== MICOS complex subunit MIC13 (C19orf70), Homo sapiens ==

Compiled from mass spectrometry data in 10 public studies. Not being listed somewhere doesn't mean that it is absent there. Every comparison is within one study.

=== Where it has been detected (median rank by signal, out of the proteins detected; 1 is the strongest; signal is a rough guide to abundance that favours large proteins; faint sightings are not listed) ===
craniopharyngioma: rank 1400 of 5300 (1 study)
T-ALL cells: rank 1800 of 7500 (1 study)
SUM159PT cells: rank 3000 of 7200 (1 study)
iPSC-derived astrocytes (Homo sapiens with JC polyomavirus): rank 3100 of 7600 (1 study)
GSC456 glioblastoma stem cells: rank 3600 of 7000 (1 study)
K029A cells: rank 3500 of 6300 (1 study)
iPSC-derived microglia: rank 3700 of 6500 (1 study)
K562 cells: rank 4500 of 8100 (1 study)
LM2 cells: rank 4500 of 7400 (1 study)
NALM-6 cells: rank 5700 of 8100 (1 study)

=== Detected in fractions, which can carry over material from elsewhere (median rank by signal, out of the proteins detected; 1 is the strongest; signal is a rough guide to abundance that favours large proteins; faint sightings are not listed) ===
kidney tubulointerstitium, cellular fraction: rank 580 of 2000 (1 study)
glomerulus, cellular fraction: rank 640 of 2300 (1 study)